Title: Rattus norvegicus Conserved oligomeric Golgi complex subunit 2 (Cog2) [D3ZT01]

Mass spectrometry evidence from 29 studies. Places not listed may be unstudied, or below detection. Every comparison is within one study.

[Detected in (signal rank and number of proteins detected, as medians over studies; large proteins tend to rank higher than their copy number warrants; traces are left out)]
- prostate	rank 1000 of 3900 (1 study)
- spermatocytes	rank 1900 of 4300 (1 study)
- cardiac fibroblasts	rank 1600 of 2800 (1 study)
- frontal cortex	rank 2500 of 6700 (1 study)
- submandibular gland	rank 2100 of 4700 (1 study)
- spermatids	rank 2000 of 4200 (1 study)
- NR8383 cells	rank 2400 of 6000 (1 study)
- cardiomyocytes	rank 2100 of 4000 (3 studies, 1700 to 2200)
- spinal cord	rank 2900 of 6700 (2 studies, 2000 to 3800)
- left atrium	rank 2700 of 5600 (1 study)
- INS-1E cells	rank 3600 of 10000 (1 study)
- RCS cells	rank 2100 of 3400 (1 study)
- lung	rank 3200 of 7600 (2 studies, 3000 to 3400)
- liver	rank 2500 of 4600 (3 studies, 2400 to 4300)
- left ventricle	rank 2700 of 5400 (1 study)
- right atrium	rank 2800 of 5700 (1 study)
- testis	rank 2800 of 5600 (1 study)
- neurointermediate lobe of pituitary	rank 3300 of 7400 (2 studies, 2600 to 4100)
- hippocampus	rank 3500 of 8000 (3 studies, 3100 to 3800)
- cultured neuronal cells	rank 3300 of 6300 (1 study)
- right ventricle	rank 3100 of 5300 (1 study)
- kidney	rank 4000 of 7300 (3 studies, 3400 to 4800)
- bone marrow mesenchymal stromal cells	rank 4000 of 7300 (1 study)
- heart	rank 4000 of 6500 (2 studies, 3800 to 4100)
- heart primordium	rank 4600 of 7200 (1 study)
- primitive heart tube	rank 4600 of 7100 (1 study)

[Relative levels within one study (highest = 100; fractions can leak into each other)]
- fractions of INS-1E cells: cytoplasm 100, whole 57, membranes 55, nucleus 15

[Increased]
- liver of adult female Wistar rats | pregnancy (day 18 of gestation) vs non-pregnant | 1.7× (n=7)

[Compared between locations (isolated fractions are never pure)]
- Rattus norvegicus INS-1E cells | nucleus vs total lysate | 3.7× lower (n=3)
- Rattus norvegicus | testis vs kidney | 1.5× higher (n=4)